# Tc00.1047053459199.10 (Retrotransposon hot spot (RHS) protein, putative), Trypanosoma cruzi

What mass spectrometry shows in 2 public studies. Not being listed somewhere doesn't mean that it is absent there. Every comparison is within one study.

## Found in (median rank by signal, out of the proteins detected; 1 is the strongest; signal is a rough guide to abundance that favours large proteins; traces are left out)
- cultured cells (Trypanosoma cruzi with Rattus norvegicus) | #1700 of 3100 (1 study)
- cultured cells | #2100 of 3200 (1 study)
- amastigotes | #3200 of 4700 (1 study)